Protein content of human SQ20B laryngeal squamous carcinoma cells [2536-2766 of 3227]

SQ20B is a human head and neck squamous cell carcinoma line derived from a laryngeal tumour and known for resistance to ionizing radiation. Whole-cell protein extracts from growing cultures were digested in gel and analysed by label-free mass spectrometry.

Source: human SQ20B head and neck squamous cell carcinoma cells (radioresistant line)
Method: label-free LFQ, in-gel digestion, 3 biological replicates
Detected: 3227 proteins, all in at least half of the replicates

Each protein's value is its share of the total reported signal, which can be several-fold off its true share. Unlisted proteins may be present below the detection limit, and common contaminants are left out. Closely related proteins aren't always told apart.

2536. GCLC [P48506] [11 ppm]
2537. LRRC40 [Q9H9A6] [11 ppm]
2538. FGFBP1 [Q14512] [11 ppm]
2539. PLXNA1 [Q9UIW2] [11 ppm]
2540. ADPGK [Q9BRR6] [11 ppm]
2541. WDR12 [Q9GZL7] [11 ppm]
2542. AAMP [C9JG97] [11 ppm]
2543. ATP6AP2 [O75787] [11 ppm]
2544. NUP133 [Q8WUM0] [11 ppm]
2545. TUBB2B [Q9BVA1] [11 ppm]
2546. CNPY3 [Q9BT09] [11 ppm]
2547. UQCRH [P07919] [11 ppm]
2548. HSPA2 [P54652] [11 ppm]
2549. IRF3 [M0R205] [11 ppm]
2550. MRPL23 [Q16540] [11 ppm]
2551. UQCRB [P14927] [11 ppm]
2552. B4GALT1 [P15291] [11 ppm]
2553. DDX50 [A0A087WVC1] [11 ppm]
2554. GFM1 [Q96RP9] [11 ppm]
2555. SAFB2 [Q14151] [11 ppm]
2556. NOL9 [Q5SY16] [11 ppm]
2557. IMP3 [Q9NV31] [11 ppm]
2558. RB1 [P06400] [11 ppm]
2559. CDCA8 [Q53HL2] [11 ppm]
2560. COQ9 [H3BNT2] [11 ppm]
2561. NUDT16 [Q96DE0] [11 ppm]
2562. NAA40 [Q86UY6] [11 ppm]
2563. CLIP2 [Q9UDT6] [11 ppm]
2564. BUD23 [O43709] [11 ppm]
2565. HELLS [A0A087WSW7] [11 ppm]
2566. TCEB3 [A0A024RAC6] [11 ppm]
2567. MBP [J3QQK6] [11 ppm]
2568. HINT2 [Q9BX68] [11 ppm]
2569. EMC3 [Q9P0I2] [11 ppm]
2570. CDC73 [Q6P1J9] [11 ppm]
2571. CARMIL1 [Q5VZK9] [11 ppm]
2572. COG4 [A0A0A0MS45] [11 ppm]
2573. TMEM256-PLSCR3 [I3L3X5] [11 ppm]
2574. UBAC1 [Q9BSL1] [11 ppm]
2575. KIF23 [H7BYN4] [11 ppm]
2576. CHMP2A [M0R1T5] [11 ppm]
2577. NELFCD [X6RLT1] [11 ppm]
2578. PCDH1 [Q08174] [11 ppm]
2579. PDCD11 [Q14690] [11 ppm]
2580. SRGAP1 [G5EA48] [10 ppm]
2581. LGMN [Q99538] [10 ppm]
2582. CCDC115 [B8ZZ99] [10 ppm]
2583. XPA [F2Z2T2] [10 ppm]
2584. CDK4 [P11802] [10 ppm]
2585. AKAP13 [Q12802] [10 ppm]
2586. ARL6IP4 [F5GYV5] [10 ppm]
2587. YRDC [Q86U90] [10 ppm]
2588. DHX57 [Q6P158] [10 ppm]
2589. YTHDC1 [J3QR07] [10 ppm]
2590. BSDC1 [Q9NW68] [10 ppm]
2591. KLHDC4 [Q8TBB5] [10 ppm]
2592. PDZD11 [Q5EBL8] [10 ppm]
2593. PLRG1 [D6RA26] [10 ppm]
2594. LSM14B [Q9BX40] [10 ppm]
2595. CASC3 [O15234] [10 ppm]
2596. RABL6 [Q3YEC7] [10 ppm]
2597. MGAT1 [P26572] [10 ppm]
2598. MAPK13 [O15264] [10 ppm]
2599. STARD13 [Q9Y3M8] [10 ppm]
2600. SURF6 [O75683] [10 ppm]
2601. PTRH2 [J3KQ48] [10 ppm]
2602. ERG28 [Q9UKR5] [10 ppm]
2603. METTL2B [Q6P1Q9] [10 ppm]
2604. STRN4 [F5GYK2] [10 ppm]
2605. NDUFB9 [E9PH64] [10 ppm]
2606. COMMD1 [Q8N668] [10 ppm]
2607. FAM50A [Q14320] [10 ppm]
2608. GNAQ [P50148] [10 ppm]
2609. TP63 [Q9H3D4] [10 ppm]
2610. CWC22 [B7WP74] [10 ppm]
2611. UNG [P13051] [10 ppm]
2612. ESRP1 [Q6NXG1] [10 ppm]
2613. MED15 [G3V1P5] [10 ppm]
2614. PARD3 [Q5VWU8] [10 ppm]
2615. ASCC3 [Q8N3C0] [10 ppm]
2616. TRIP4 [Q15650] [10 ppm]
2617. GNL3L [Q9NVN8] [9.9 ppm]
2618. HNRPLL [B7WPG3] [9.9 ppm]
2619. NENF [Q9UMX5] [9.9 ppm]
2620. DCAF5 [E9PKG6] [9.9 ppm]
2621. DHRS4 [Q9BTZ2] [9.9 ppm]
2622. NQO2 [Q5TD07] [9.8 ppm]
2623. PLOD2 [E7ETU9] [9.8 ppm]
2624. SNAPIN [O95295] [9.8 ppm]
2625. FAM83H [Q6ZRV2] [9.8 ppm]
2626. SH3KBP1 [Q5JPT2] [9.8 ppm]
2627. PPAT [Q06203] [9.7 ppm]
2628. DPM3 [Q9P2X0] [9.7 ppm]
2629. DLGAP4 [F8WF49] [9.7 ppm]
2630. FXYD3 [Q14802] [9.7 ppm]
2631. STIM1 [G0XQ39] [9.7 ppm]
2632. NUP107 [P57740] [9.7 ppm]
2633. WDR33 [Q9C0J8] [9.7 ppm]
2634. BST2 [Q10589] [9.6 ppm]
2635. GATAD2A [Q86YP4] [9.6 ppm]
2636. WDR18 [U3KQC1] [9.6 ppm]
2637. GFER [P55789] [9.6 ppm]
2638. GOSR2 [E7EQ34] [9.6 ppm]
2639. EPB41L1 [Q9H4G0] [9.6 ppm]
2640. MBOAT7 [Q96N66] [9.6 ppm]
2641. SYAP1 [Q96A49] [9.6 ppm]
2642. MRPS28 [Q9Y2Q9] [9.6 ppm]
2643. TOLLIP [F2Z2Y8] [9.5 ppm]
2644. MRPS2 [Q9Y399] [9.5 ppm]
2645. EML3 [B7WPE2] [9.5 ppm]
2646. SETD3 [Q86TU7] [9.5 ppm]
2647. CLPTM1L [G5E9Z2] [9.5 ppm]
2648. IVD [A0A0A0MT83] [9.5 ppm]
2649. MMTAG2 [Q9BU76] [9.5 ppm]
2650. SCAMP3 [O14828] [9.4 ppm]
2651. VCPIP1 [Q96JH7] [9.4 ppm]
2652. MAK16 [Q9BXY0] [9.4 ppm]
2653. TRMT1 [Q9NXH9] [9.4 ppm]
2654. ARHGEF5 [Q12774] [9.4 ppm]
2655. TFB1M [Q8WVM0] [9.4 ppm]
2656. TXN2 [Q99757] [9.4 ppm]
2657. OS9 [Q13438] [9.4 ppm]
2658. STAP2 [M0R2W4] [9.4 ppm]
2659. COG7 [P83436] [9.4 ppm]
2660. PPIL1 [Q9Y3C6] [9.4 ppm]
2661. KIF1Bbeta [A0A087WWA3] [9.4 ppm]
2662. WRNIP1 [Q96S55] [9.3 ppm]
2663. STARD9 [Q9P2P6] [9.3 ppm]
2664. C3P1 [Q6ZMU1] [9.3 ppm]
2665. FYTTD1 [Q96QD9] [9.3 ppm]
2666. BPNT2 [Q9NX62] [9.3 ppm]
2667. AXL [P30530] [9.3 ppm]
2668. BOD1L1 [Q8NFC6] [9.2 ppm]
2669. PLEKHF2 [Q9H8W4] [9.2 ppm]
2670. TACC2 [Q4VXL4] [9.2 ppm]
2671. RHEB [C9J931] [9.2 ppm]
2672. SRC [P12931] [9.1 ppm]
2673. LRRC1 [Q9BTT6] [9.1 ppm]
2674. ACAD9 [Q9H845] [9.1 ppm]
2675. DERL1 [B4E1G1] [9 ppm]
2676. UBL7 [H3BUV9] [9 ppm]
2677. TOMM22 [Q9NS69] [9 ppm]
2678. PDS5B [Q9NTI5] [9 ppm]
2679. STK4 [Q13043] [9 ppm]
2680. THG1L [Q9NWX6] [9 ppm]
2681. PAXBP1 [Q9Y5B6] [9 ppm]
2682. CMSS1 [C9J384] [9 ppm]
2683. STAT2 [P52630] [8.9 ppm]
2684. PTK7 [Q13308] [8.9 ppm]
2685. FANCI [Q9NVI1] [8.9 ppm]
2686. FN1 [P02751] [8.9 ppm]
2687. C8orf33 [Q9H7E9] [8.9 ppm]
2688. ERBIN [Q96RT1] [8.8 ppm]
2689. DNPH1 [H0Y8X4] [8.8 ppm]
2690. PLSCR1 [H7C5I5] [8.8 ppm]
2691. RIPK1 [Q13546] [8.8 ppm]
2692. DNAJC3 [Q13217] [8.8 ppm]
2693. MRPL45 [A0A087X2D5] [8.7 ppm]
2694. PPP1R9B [Q96SB3] [8.7 ppm]
2695. AKR1C3 [S4R3Z2] [8.7 ppm]
2696. FAM114A2 [Q9NRY5] [8.7 ppm]
2697. CYP51A1 [Q16850] [8.7 ppm]
2698. RAB31 [Q13636] [8.7 ppm]
2699. GCC2 [Q8IWJ2] [8.6 ppm]
2700. PSMG4 [D6RB92] [8.6 ppm]
2701. ADD1 [E7EV99] [8.6 ppm]
2702. SAP30BP [J3QQJ0] [8.6 ppm]
2703. EXOC7 [A0A0A0MSB8] [8.6 ppm]
2704. PHLDB1 [Q86UU1] [8.6 ppm]
2705. PDHA1 [P08559] [8.6 ppm]
2706. SLC1A3 [A0A087X0U3] [8.6 ppm]
2707. AFG2A [Q8NB90] [8.5 ppm]
2708. SNX27 [Q96L92] [8.5 ppm]
2709. GINS1 [Q14691] [8.5 ppm]
2710. PRKCI [P41743] [8.5 ppm]
2711. IRF2BPL [Q9H1B7] [8.5 ppm]
2712. ADAP1 [O75689] [8.4 ppm]
2713. APOBEC3C [Q9NRW3] [8.4 ppm]
2714. PTTG1IP [A8MXQ1] [8.4 ppm]
2715. CCDC94 [M0R2S3] [8.4 ppm]
2716. VAC14 [Q08AM6] [8.4 ppm]
2717. RASGRP4 [C0LTP6] [8.4 ppm]
2718. ANK1 [P16157] [8.4 ppm]
2719. B3GNT3 [Q9Y2A9] [8.3 ppm]
2720. SPRYD7 [Q5W111] [8.3 ppm]
2721. NUP188 [Q5SRE5] [8.3 ppm]
2722. PACS1 [Q6VY07] [8.3 ppm]
2723. MBD1 [Q9UIS9] [8.3 ppm]
2724. MNAT1 [P51948] [8.3 ppm]
2725. UBE4A [Q14139] [8.3 ppm]
2726. PPHLN1 [F8WF16] [8.3 ppm]
2727. RAB34 [A8MYQ9] [8.3 ppm]
2728. STXBP3 [O00186] [8.3 ppm]
2729. PELO [Q9BRX2] [8.3 ppm]
2730. ALG1 [Q9BT22] [8.3 ppm]
2731. EBAG9 [E9PJ40] [8.3 ppm]
2732. LPP [Q93052] [8.3 ppm]
2733. SKIC3 [Q6PGP7] [8.3 ppm]
2734. DHRS7B [A0A0C4DGQ8] [8.2 ppm]
2735. NPTN [Q9Y639] [8.2 ppm]
2736. MAD1L1 [Q9Y6D9] [8.2 ppm]
2737. PPCDC [Q96CD2] [8.2 ppm]
2738. NUP88 [Q99567] [8.2 ppm]
2739. MORF4L2 [Q15014] [8.2 ppm]
2740. CENPF [P49454] [8.2 ppm]
2741. GORASP2 [Q9H8Y8] [8.2 ppm]
2742. ANKRD13A [Q8IZ07] [8.1 ppm]
2743. TMEM179B [Q7Z7N9] [8.1 ppm]
2744. PIGK [Q92643] [8.1 ppm]
2745. CAMSAP2 [Q08AD1] [8 ppm]
2746. TMEM165 [Q9HC07] [8 ppm]
2747. DCP1A [Q9NPI6] [8 ppm]
2748. NAA20 [P61599] [8 ppm]
2749. RBBP6 [Q7Z6E9] [8 ppm]
2750. SDHAF2 [F5GYJ5] [8 ppm]
2751. LLGL1 [A0A087WW77] [8 ppm]
2752. HOOK1 [Q9UJC3] [7.9 ppm]
2753. SGPL1 [O95470] [7.9 ppm]
2754. FRG1 [E9PRR7] [7.9 ppm]
2755. RYR3 [A0A087X080] [7.8 ppm]
2756. IFI35 [P80217] [7.8 ppm]
2757. TRAPPC2L [H3BPN3] [7.8 ppm]
2758. RRP1B [Q14684] [7.8 ppm]
2759. ERI1 [Q8IV48] [7.8 ppm]
2760. IFT27 [Q9BW83] [7.8 ppm]
2761. SMARCD2 [J3KMX2] [7.8 ppm]
2762. SEP15 [A0A087X1G7] [7.7 ppm]
2763. MRPS15 [P82914] [7.7 ppm]
2764. SLC35A4 [L0R6Q1] [7.7 ppm]
2765. ANKRD22 [Q5VYY1] [7.7 ppm]
2766. CASP7 [A0A0A0MRL7] [7.7 ppm]